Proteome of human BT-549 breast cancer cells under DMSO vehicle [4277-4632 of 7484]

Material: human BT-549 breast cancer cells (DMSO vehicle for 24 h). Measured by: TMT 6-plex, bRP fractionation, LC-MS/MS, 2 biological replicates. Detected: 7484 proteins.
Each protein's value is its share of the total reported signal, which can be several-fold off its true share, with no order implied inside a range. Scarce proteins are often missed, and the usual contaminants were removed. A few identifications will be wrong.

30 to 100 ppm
- AAR2 (Protein AAR2 homolog)
- ABHD16A (Phosphatidylserine lipase ABHD16A)
- ABRAXAS1 (BRCA1-A complex subunit Abraxas 1)
- ACOT13 (Acyl-coenzyme A thioesterase 13)
- ACP2 (Lysosomal acid phosphatase)
- ADAT3 (Probable inactive tRNA-specific adenosine deaminase-like protein 3)
- ADPGK (ADP-dependent glucokinase)
- AGAP3 (Arf-GAP with GTPase, ANK repeat and PH domain-containing protein 3)
- AGPAT5 (1-acyl-sn-glycerol-3-phosphate acyltransferase epsilon)
- AK6 (Adenylate kinase isoenzyme 6)
- ALG1 (Chitobiosyldiphosphodolichol beta-mannosyltransferase)
- ALS2 (Alsin)
- ANAPC4 (Anaphase-promoting complex subunit 4)
- ANKIB1 (Ankyrin repeat and IBR domain-containing protein 1)
- ANO10 (Anoctamin-10)
- APOD (Apolipoprotein D)
- APOOL (MICOS complex subunit MIC27)
- ARAF (Serine/threonine-protein kinase A-Raf)
- ARB2A (Cotranscriptional regulator ARB2A)
- ARFIP2 (Arfaptin-2)
- ARID2 (AT-rich interactive domain-containing protein 2)
- ARL15 (ADP-ribosylation factor-like protein 15)
- ARMC8 (Armadillo repeat-containing protein 8)
- ARMH3 (Armadillo-like helical domain-containing protein 3)
- ARNT (Aryl hydrocarbon receptor nuclear translocator)
- ARRDC3 (Arrestin domain-containing protein 3)
- ART4 (Ecto-ADP-ribosyltransferase 4)
- ASCC2 (Activating signal cointegrator 1 complex subunit 2)
- ATL2 (Atlastin-2)
- ATP5ME (ATP synthase F(0) complex subunit e, mitochondrial)
- ATP6V1D (V-type proton ATPase subunit D)
- ATP6V1F (V-type proton ATPase subunit F)
- AZI2 (5-azacytidine-induced protein 2)
- BABAM1 (BRISC and BRCA1-A complex member 1)
- BAP1 (Ubiquitin carboxyl-terminal hydrolase BAP1)
- BAX (Apoptosis regulator BAX)
- BCS1L (Mitochondrial chaperone BCS1)
- BID (BH3-interacting domain death agonist)
- BMPR1A (Bone morphogenetic protein receptor type-1A)
- BNIP1 (Vesicle transport protein SEC20)
- BOD1 (Biorientation of chromosomes in cell division protein 1)
- BOLA3 (BolA-like protein 3)
- BTBD1 (BTB/POZ domain-containing protein 1)
- BTRC (F-box/WD repeat-containing protein 1A)
- BUD23 (18S rRNA (guanine-N(7))-methyltransferase)
- BUD31 (Protein BUD31 homolog)
- C11orf54 (Ester hydrolase C11orf54)
- C7orf25 (UPF0415 protein C7orf25)
- CBX2 (Chromobox protein homolog 2)
- CCDC137 (Coiled-coil domain-containing protein 137)
- CCDC61 (Centrosomal protein CCDC61)
- CCNH (Cyclin-H)
- CCP110 (Centriolar coiled-coil protein of 110 kDa)
- CDC26 (Anaphase-promoting complex subunit CDC26)
- CDK5 (Cyclin-dependent kinase 5)
- CDK6 (Cyclin-dependent kinase 6)
- CEP170B (Centrosomal protein of 170 kDa protein B)
- CEP89 (Centrosomal protein of 89 kDa)
- CERS6 (Ceramide synthase 6)
- CFH (Complement factor H)
- CIZ1 (Cip1-interacting zinc finger protein)
- CLASRP (CLK4-associating serine/arginine rich protein)
- CLIP2 (CAP-Gly domain-containing linker protein 2)
- CNOT9 (CCR4-NOT transcription complex subunit 9)
- COASY (Bifunctional coenzyme A synthase)
- COBLL1 (Cordon-bleu protein-like 1)
- COL2A1 (Collagen alpha-1(II) chain)
- COMMD4 (COMM domain-containing protein 4)
- COMMD7 (COMM domain-containing protein 7)
- CORO6 (Coronin-6)
- COX15 (Heme A synthase COX15)
- CPSF4 (Cleavage and polyadenylation specificity factor subunit 4)
- CRBN (Protein cereblon)
- CRTC1 (CREB-regulated transcription coactivator 1)
- CTSV (Cathepsin L2)
- CUTA (Protein CutA)
- CXorf38 (Uncharacterized protein CXorf38)
- CYB5R4 (Cytochrome b5 reductase 4)
- DCUN1D5 (DCN1-like protein 5)
- DCXR (L-xylulose reductase)
- DENND2A (DENN domain-containing protein 2A)
- DHRS7 (Dehydrogenase/reductase SDR family member 7)
- DICER1 (Endoribonuclease Dicer)
- DIP2A (Disco-interacting protein 2 homolog A)
- DIS3L2 (DIS3-like exonuclease 2)
- DNAH8 (Dynein axonemal heavy chain 8)
- DNMT3A (DNA (cytosine-5)-methyltransferase 3A)
- DPF2 (Zinc finger protein ubi-d4)
- DTNBP1 (Dysbindin)
- DUS2 (tRNA-dihydrouridine(20) synthase [NAD(P)+]-like)
- DYRK1A (Dual specificity tyrosine-phosphorylation-regulated kinase 1A)
- ELP4 (Elongator complex protein 4)
- EMB (Embigin)
- EMSY (BRCA2-interacting transcriptional repressor EMSY)
- EPPK1 (Epiplakin)
- ERGIC2 (Endoplasmic reticulum-Golgi intermediate compartment protein 2)
- ETHE1 (Persulfide dioxygenase ETHE1, mitochondrial)
- EXOC6 (Exocyst complex component 6)
- EYA3 (Protein phosphatase EYA3)
- FABP3 (Fatty acid-binding protein, heart)
- FADD (FAS-associated death domain protein)
- FAM107B (Protein FAM107B)
- FAM32A (Protein FAM32A)
- FAM76B (Protein FAM76B)
- FAM83D (Protein FAM83D)
- FANCD2 (Fanconi anemia group D2 protein)
- FAP (Prolyl endopeptidase FAP)
- FBLN1 (Fibulin-1)
- FDXR (NADPH:adrenodoxin oxidoreductase, mitochondrial)
- FHL3 (Four and a half LIM domains protein 3)
- FKBP2 (Peptidyl-prolyl cis-trans isomerase FKBP2)
- FKBP7 (Peptidyl-prolyl cis-trans isomerase FKBP7)
- FOXK2 (Forkhead box protein K2)
- GADD45GIP1 (Large ribosomal subunit protein mL64)
- GALE (UDP-glucose 4-epimerase)
- GDAP1 (Ganglioside-induced differentiation-associated protein 1)
- GEMIN6 (Gem-associated protein 6)
- GINS4 (DNA replication complex GINS protein SLD5)
- GIT2 (ARF GTPase-activating protein GIT2)
- GOLPH3L (Golgi phosphoprotein 3-like)
- GPAT4 (Glycerol-3-phosphate acyltransferase 4)
- GPSM2 (G-protein-signaling modulator 2)
- GSDME (Gasdermin-E)
- GSTA4 (Glutathione S-transferase A4)
- GSTCD (Glutathione S-transferase C-terminal domain-containing protein)
- GTF2A2 (Transcription initiation factor IIA subunit 2)
- GTF2H2 (General transcription factor IIH subunit 2)
- HAS2 (Hyaluronan synthase 2)
- HAUS4 (HAUS augmin-like complex subunit 4)
- HDAC6 (Protein deacetylase HDAC6)
- HIP1R (Huntingtin-interacting protein 1-related protein)
- HLCS (Biotin--protein ligase)
- HM13 (Signal peptide peptidase)
- HMG20B (SWI/SNF-related matrix-associated actin-dependent regulator of chromatin subfamily E member 1-related)
- HMGCR (3-hydroxy-3-methylglutaryl-coenzyme A reductase)
- HPS6 (BLOC-2 complex member HPS6)
- IAH1 (Isoamyl acetate-hydrolyzing esterase 1 homolog)
- IFIT5 (Interferon-induced protein with tetratricopeptide repeats 5)
- IFT70A (Intraflagellar transport protein 70A)
- IFT88 (Intraflagellar transport protein 88 homolog)
- IGFBP5 (Insulin-like growth factor-binding protein 5)
- IMP4 (U3 small nucleolar ribonucleoprotein protein IMP4)
- INPP4A (Inositol polyphosphate-4-phosphatase type I A)
- INTS5 (Integrator complex subunit 5)
- IQSEC1 (IQ motif and SEC7 domain-containing protein 1)
- KDM5A (Lysine-specific demethylase 5A)
- KDM6A (Lysine-specific demethylase 6A)
- KLHL11 (Kelch-like protein 11)
- KLHL22 (Kelch-like protein 22)
- KLHL9 (Kelch-like protein 9)
- KYAT1 (Kynurenine--oxoglutarate transaminase 1)
- KYNU (Kynureninase)
- LAMTOR1 (Ragulator complex protein LAMTOR1)
- LIFR (Leukemia inhibitory factor receptor)
- LTN1 (E3 ubiquitin-protein ligase listerin)
- LYRM7 (Complex III assembly factor LYRM7)
- LZTS2 (Leucine zipper putative tumor suppressor 2)
- MAPKAP1 (Target of rapamycin complex 2 subunit MAPKAP1)
- MARK3 (MAP/microtubule affinity-regulating kinase 3)
- MAVS (Mitochondrial antiviral-signaling protein)
- MB21D2 (Nucleotidyltransferase MB21D2)
- MCC (Colorectal mutant cancer protein)
- MEA1 (Male-enhanced antigen 1)
- MEAK7 (MTOR-associated protein MEAK7)
- MED13L (Mediator of RNA polymerase II transcription subunit 13-like)
- MED27 (Mediator of RNA polymerase II transcription subunit 27)
- MEF2D (Myocyte-specific enhancer factor 2D)
- METTL9 (Protein-L-histidine N-pros-methyltransferase)
- MEX3D (RNA-binding protein MEX3D)
- MGMT (Methylated-DNA--protein-cysteine methyltransferase)
- MIB2 (E3 ubiquitin-protein ligase MIB2)
- MICU2 (Calcium uptake protein 2, mitochondrial)
- MID2 (Probable E3 ubiquitin-protein ligase MID2)
- MINDY3 (Ubiquitin carboxyl-terminal hydrolase MINDY-3)
- MIX23 (Protein MIX23)
- MLPH (Melanophilin)
- MRPL14 (Large ribosomal subunit protein uL14m)
- MRPL43 (Large ribosomal subunit protein mL43)
- MSRA (Mitochondrial peptide methionine sulfoxide reductase)
- MT-CO2 (Cytochrome c oxidase subunit 2)
- MTERF4 (Transcription termination factor 4, mitochondrial)
- MTIF3 (Translation initiation factor IF-3, mitochondrial)
- MTMR4 (Phosphatidylinositol-3,5-bisphosphate 3-phosphatase MTMR4)
- MTSS2 (Protein MTSS 2)
- MVK (Mevalonate kinase)
- NAA30 (N-alpha-acetyltransferase 30)
- NACC1 (Nucleus accumbens-associated protein 1)
- NAT1 (Arylamine N-acetyltransferase 1)
- NCEH1 (Neutral cholesterol ester hydrolase 1)
- NCKIPSD (NCK-interacting protein with SH3 domain)
- NDUFAF1 (Complex I intermediate-associated protein 30, mitochondrial)
- NDUFB7 (NADH dehydrogenase [ubiquinone] 1 beta subcomplex subunit 7)
- NECTIN2 (Nectin-2)
- NELFA (Negative elongation factor A)
- NFIL3 (Nuclear factor interleukin-3-regulated protein)
- NFKBIB (NF-kappa-B inhibitor beta)
- NFS1 (Cysteine desulfurase)
- NFU1 (NFU1 iron-sulfur cluster scaffold homolog, mitochondrial)
- NFXL1 (NF-X1-type zinc finger protein NFXL1)
- NHP2 (H/ACA ribonucleoprotein complex subunit 2)
- NIF3L1 (NIF3-like protein 1)
- NOC4L (Nucleolar complex protein 4 homolog)
- NOL3 (Nucleolar protein 3)
- NOP53 (Ribosome biogenesis protein NOP53)
- NOVA1 (RNA-binding protein Nova-1)
- NRF1 (Nuclear respiratory factor 1)
- NUP42 (Nucleoporin NUP42)
- NUSAP1 (Nucleolar and spindle-associated protein 1)
- OGFRL1 (Opioid growth factor receptor-like protein 1)
- OLFM1 (Noelin)
- ORC5 (Origin recognition complex subunit 5)
- OSBPL11 (Oxysterol-binding protein-related protein 11)
- PALD1 (Paladin)
- PARP12 (Protein mono-ADP-ribosyltransferase PARP12)
- PAXBP1 (PAX3- and PAX7-binding protein 1)
- PCDH9 (Protocadherin-9)
- PECR (Peroxisomal trans-2-enoyl-CoA reductase)
- PELP1 (Proline-, glutamic acid- and leucine-rich protein 1)
- PHF8 (Histone lysine demethylase PHF8)
- PHKG2 (Phosphorylase b kinase gamma catalytic chain, liver/testis isoform)
- PIH1D1 (PIH1 domain-containing protein 1)
- PIK3R2 (Phosphatidylinositol 3-kinase regulatory subunit beta)
- PLD2 (Phospholipase D2)
- PLK1 (Serine/threonine-protein kinase PLK1)
- PLS1 (Plastin-1)
- PM20D2 (Xaa-Arg dipeptidase)
- POLR1D (RPAC2_HUMAN DNA-directed RNA polymerases I and III subunit RPAC2)
- PPFIA2 (Liprin-alpha-2)
- PPFIA3 (Liprin-alpha-3)
- PPHLN1 (Periphilin-1)
- PPIL3 (Peptidyl-prolyl cis-trans isomerase-like 3)
- PPP1CB (Serine/threonine-protein phosphatase PP1-beta catalytic subunit)
- PPP1R14B (Protein phosphatase 1 regulatory subunit 14B)
- PPP6R2 (Serine/threonine-protein phosphatase 6 regulatory subunit 2)
- PRDM2 (PR domain zinc finger protein 2)
- PRKRIP1 (PRKR-interacting protein 1)
- PRMT3 (Protein arginine N-methyltransferase 3)
- PRPF39 (Pre-mRNA-processing factor 39)
- PSMB8 (Proteasome subunit beta type-8)
- PSMG2 (Proteasome assembly chaperone 2)
- RAB11FIP5 (Rab11 family-interacting protein 5)
- RAB5A (Ras-related protein Rab-5A)
- RABL3 (Rab-like protein 3)
- RALA (Ras-related protein Ral-A)
- RALGPS2 (Ras-specific guanine nucleotide-releasing factor RalGPS2)
- RAMAC (RNA guanine-N7 methyltransferase activating subunit)
- RASA3 (Ras GTPase-activating protein 3)
- RBL2 (Retinoblastoma-like protein 2)
- RBSN (Rabenosyn-5)
- RCL1 (RNA 3'-terminal phosphate cyclase-like protein)
- REEP4 (Receptor expression-enhancing protein 4)
- REST (RE1-silencing transcription factor)
- RHOT1 (Mitochondrial Rho GTPase 1)
- RIPOR1 (Rho family-interacting cell polarization regulator 1)
- RLIG1 (RNA ligase 1)
- RNF130 (E3 ubiquitin-protein ligase RNF130)
- RPIA (Ribose-5-phosphate isomerase)
- RPLP1 (Large ribosomal subunit protein P1)
- RPP30 (Ribonuclease P protein subunit p30)
- RPP40 (Ribonuclease P protein subunit p40)
- RPS6KA4 (Ribosomal protein S6 kinase alpha-4)
- RRP7A (Ribosomal RNA-processing protein 7 homolog A)
- RSBN1 (Lysine-specific demethylase 9)
- RTN4 (Reticulon-4)
- RTN4IP1 (NAD(P)H oxidoreductase RTN4IP1, mitochondrial)
- SAP30 (Histone deacetylase complex subunit SAP30)
- SAP30BP (SAP30-binding protein)
- SCAI (Protein SCAI)
- SELENOH (Selenoprotein H)
- SELENOO (Protein adenylyltransferase SelO, mitochondrial)
- SEPTIN6 (Septin-6)
- SERF2 (Small EDRK-rich factor 2)
- SERPINB1 (Leukocyte elastase inhibitor)
- SETD1A (Histone-lysine N-methyltransferase SETD1A)
- SETDB1 (Histone-lysine N-methyltransferase SETDB1)
- SHCBP1 (SHC SH2 domain-binding protein 1)
- SIGMAR1 (Sigma non-opioid intracellular receptor 1)
- SIK3 (Serine/threonine-protein kinase SIK3)
- SIRPA (Tyrosine-protein phosphatase non-receptor type substrate 1)
- SLC25A32 (Solute carrier family 25 member 32)
- SLC25A37 (Mitoferrin-1)
- SLC2A1 (Solute carrier family 2, facilitated glucose transporter member 1)
- SLC30A1 (Proton-coupled zinc antiporter SLC30A1)
- SLC38A10 (Solute carrier family 38 member 10)
- SLC39A6 (Zinc transporter ZIP6)
- SLX9 (Ribosome biogenesis protein SLX9 homolog)
- SMAP1 (Stromal membrane-associated protein 1)
- SNIP1 (Smad nuclear-interacting protein 1)
- SNUPN (Snurportin-1)
- SNX29 (Sorting nexin-29)
- SOX9 (Transcription factor SOX-9)
- SPAG7 (Sperm-associated antigen 7)
- SPRYD4 (SPRY domain-containing protein 4)
- SPRYD7 (SPRY domain-containing protein 7)
- SRBD1 (S1 RNA-binding domain-containing protein 1)
- SRR (Serine racemase)
- SSR1 (Translocon-associated protein subunit alpha)
- SSR3 (Translocon-associated protein subunit gamma)
- STARD9 (StAR-related lipid transfer protein 9)
- STX16 (Syntaxin-16)
- STX8 (Syntaxin-8)
- SULF2 (Extracellular sulfatase Sulf-2)
- SUMO2 (Small ubiquitin-related modifier 2)
- SZRD1 (SUZ RNA-binding domain-containing)
- TBCC (Tubulin-specific chaperone C)
- TEAD1 (Transcriptional enhancer factor TEF-1)
- TERF2IP (Telomeric repeat-binding factor 2-interacting protein 1)
- TFAP2A (Transcription factor AP-2-alpha)
- TFPI2 (Tissue factor pathway inhibitor 2)
- TIMM13 (Mitochondrial import inner membrane translocase subunit Tim13)
- TIMM8A (Mitochondrial import inner membrane translocase subunit Tim8 A)
- TIMP1 (Metalloproteinase inhibitor 1)
- TLE1 (Transducin-like enhancer protein 1)
- TLK1 (Serine/threonine-protein kinase tousled-like 1)
- TMA7 (Translation machinery-associated protein 7)
- TMEM192 (Transmembrane protein 192)
- TMEM201 (Transmembrane protein 201)
- TMEM237 (Transmembrane protein 237)
- TMOD2 (Tropomodulin-2)
- TNRC6A (Trinucleotide repeat-containing gene 6A protein)
- TOE1 (Target of EGR1 protein 1)
- TOMM22 (Mitochondrial import receptor subunit TOM22 homolog)
- TOP3B (DNA topoisomerase 3-beta-1)
- TPBG (Trophoblast glycoprotein)
- TRAPPC2L (Trafficking protein particle complex subunit 2-like protein)
- TRAPPC4 (Trafficking protein particle complex subunit 4)
- TRIM21 (E3 ubiquitin-protein ligase TRIM21)
- TRIM65 (E3 ubiquitin-protein ligase TRIM65)
- TRMT11 (tRNA (guanine(10)-N(2))-methyltransferase TRMT11)
- TSC22D4 (TSC22 domain family protein 4)
- TSTD1 (Thiosulfate:glutathione sulfurtransferase)
- TTK (Dual specificity protein kinase TTK)
- TTLL5 (Tubulin polyglutamylase TTLL5)
- UBE2E3 (Ubiquitin-conjugating enzyme E2 E3)
- UBE2S (Ubiquitin-conjugating enzyme E2 S)
- UPRT (Uracil phosphoribosyltransferase homolog)
- UQCC2 (Ubiquinol-cytochrome c reductase complex assembly factor 2)
- USP25 (Ubiquitin carboxyl-terminal hydrolase 25)
- USP36 (Ubiquitin carboxyl-terminal hydrolase 36)
- UTP3 (Something about silencing protein 10)
- VPS37A (Vacuolar protein sorting-associated protein 37A)
- VPS52 (Vacuolar protein sorting-associated protein 52 homolog)
- WARS2 (Tryptophan--tRNA ligase, mitochondrial)
- WASF1 (Actin-binding protein WASF1)
- WASF3 (Actin-binding protein WASF3)
- WDR19 (WD repeat-containing protein 19)
- WDR35 (WD repeat-containing protein 35)
- WDR59 (GATOR2 complex protein WDR59)
- WNT5A (Protein Wnt-5a)
- XPR1 (Solute carrier family 53 member 1)
- YEATS2 (YEATS domain-containing protein 2)
- ZEB1 (Zinc finger E-box-binding homeobox 1)
- ZFHX3 (Zinc finger homeobox protein 3)
- ZFYVE9 (Zinc finger FYVE domain-containing protein 9)
- ZGPAT (Zinc finger CCCH-type with G patch domain-containing protein)
- ZWILCH (Protein zwilch homolog)